# Pp1-13C, Serine/threonine-protein phosphatase alpha-3 isoform in Drosophila melanogaster

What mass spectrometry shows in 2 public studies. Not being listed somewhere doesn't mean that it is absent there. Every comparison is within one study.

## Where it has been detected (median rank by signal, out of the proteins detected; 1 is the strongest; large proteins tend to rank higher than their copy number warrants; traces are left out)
  larva — no. 490 of 5000 (1 study)
  prepupa — no. 1100 of 6900 (1 study)
  testis — no. 1100 of 5700 (1 study)